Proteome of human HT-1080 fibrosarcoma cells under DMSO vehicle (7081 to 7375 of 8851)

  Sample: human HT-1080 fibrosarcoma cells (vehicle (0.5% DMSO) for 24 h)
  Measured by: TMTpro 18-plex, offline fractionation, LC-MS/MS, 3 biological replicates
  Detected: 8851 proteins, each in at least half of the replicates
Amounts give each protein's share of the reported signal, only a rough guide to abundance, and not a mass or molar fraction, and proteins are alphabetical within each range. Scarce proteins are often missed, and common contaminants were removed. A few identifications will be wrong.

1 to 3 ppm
  A0A1W2PSA9 Isoform of Q9Y2D2, Major facilitator superfamily (MFS) profile domain-containing protein
  ACYP2
  ADAT2
  ADIPOR1
  AGA
  AGR2
  AHCYL2
  AKAP7
  ANKRD13C
  ANKRD13D
  ANXA8L1
  AP4S1
  APBA2
  APEX2
  APOL1
  ARHGAP42
  ARL4C
  ASS1
  ATP7A
  ATP8B2
  ATXN1
  AUH
  BAHD1
  BANP
  BCL11A
  BNIP3L
  BOD1
  BTBD9
  CAB39L
  CALHM5
  CASP2
  CASP8AP2
  CCDC61
  CCDC71L
  CCDC77
  CDC6
  CDIP1
  CDK10
  CDK8
  CELF2
  CENATAC
  CEP128
  CEP85L
  CEP95
  CES2
  CHFR
  CHMP3
  CHST2
  COL1A1
  COMP
  CRYL1
  CSNK1G1
  CTSH
  CYP2U1
  DBF4
  DENND3
  DENND5B
  DEPDC1
  DEPDC5
  DHRS11
  DNAL1
  DOP1A
  DOT1L
  DSE
  DTX2
  DUSP4
  E9PRC5 Uncharacterized protein
  EBAG9
  EID2
  EIF2AK1
  EIF2AK3
  EMB
  ENTREP3
  EPC1
  F8A1
  FAM171B
  FAM204A
  FANCB
  FBRS
  FBRSL1
  FBXL2
  FBXO46
  FBXW5
  FCHSD1
  FGFR1OP2
  FLRT3
  FLVCR1
  FOXO3
  FZD8
  G2E3
  GALNT11
  GALNT12
  GALT
  GEN1
  GFER
  GLRX2
  HLA-E
  HMGXB4
  HNRNPCL4
  HOOK2
  HOXB7
  HSPG2
  IGFBP4
  IL4R
  INHBA
  INPP5E
  ISOC1
  ITGB1BP1
  ITGB4
  JKAMP
  JMJD4
  JPH4
  KCTD18
  KCTD21
  KDELR1
  KHNYN
  KSR1
  L1RE1
  LAT
  LENG9
  LHFPL2
  LMO4
  LRIG2
  MAP3K21
  MAP7
  MBOAT1
  MED25
  MED31
  METRNL
  METTL9
  MGMT
  MIGA2
  MMACHC
  MPLKIP
  MPV17L2
  MRS2
  MSL3
  MTUS1
  MVB12B
  MYBL1
  MYBL2
  NEK4
  NEMP2
  NEO1
  NLRP3
  NME3
  NPAS2
  NPRL2
  NRBP2
  NT5C3B
  OAF
  OGFOD2
  OSBPL7
  OSGEPL1
  OTUD3
  P4HTM
  PAGR1
  PALB2
  PANK1
  PARP12
  PASK
  PATZ1
  PCGF3
  PCSK7
  PDLIM3
  PDP2
  PEAR1
  PEX10
  PGAP1
  PHF1
  PHLPP1
  PIGM
  PIP4P1
  PIP5K1C
  PKIG
  PLCL2
  PLEKHA1
  PLEKHG5
  PLEKHO1
  PNMA1
  POLL
  PPP1R11
  PPP1R15B
  PPP1R35
  PPP1R37
  PPP1R3D
  PPP2R3C
  PPP2R5B
  PRUNE1
  PTTG1
  PXDC1
  RAB3IP
  RAVER2
  RBFA
  RCE1
  RECQL4
  RFLNB
  RNF10
  RNF220
  RNF4
  RP9
  RPGRIP1L
  RPS6KB2
  RTEL1
  RUSC1
  RXRA
  RYR3
  SAP30L
  SARAF
  SELENOM
  SERPINB7
  SH3BP2
  SHROOM1
  SIGLEC15
  SIVA1
  SIX5
  SLC25A30
  SLC38A9
  SLC39A1
  SNAP47
  SNRNP48
  SORT1
  SOX13
  SP4
  ST3GAL4
  STIL
  STK25
  STN1
  SUV39H1
  SYNC
  SYNGR1
  SYT11
  SYTL1
  SYTL4
  TADA1
  TADA2B
  TAF13
  TATDN2
  TBC1D12
  TECPR1
  TENT4A
  THAP4
  TIGD1
  TIMP1
  TIPARP
  TMCC3
  TMEM120A
  TMEM160
  TMEM222
  TMEM223
  TMEM39B
  TMSB15C
  TOMM6
  TPPP
  TPST1
  TRAF3IP2
  TRIM8
  TSPAN10
  TXNDC15
  TYRO3
  UBE2J2
  UBE2Q2
  ULBP2
  UMAD1
  UNC5B
  UPF3A
  USP54
  VCAN
  VPS37C
  WDR19
  WDR25
  WIPF1
  WWC1
  WWC3
  ZBTB43
  ZC3H3
  ZDHHC18
  ZDHHC2
  ZDHHC6
  ZFP62
  ZMAT5
  ZNF12
  ZNF131
  ZNF184
  ZNF267
  ZNF3
  ZNF337
  ZNF410
  ZNF446
  ZNF562
  ZNF587
  ZNF865
  ZNRF2
  ZRANB1
  ZXDC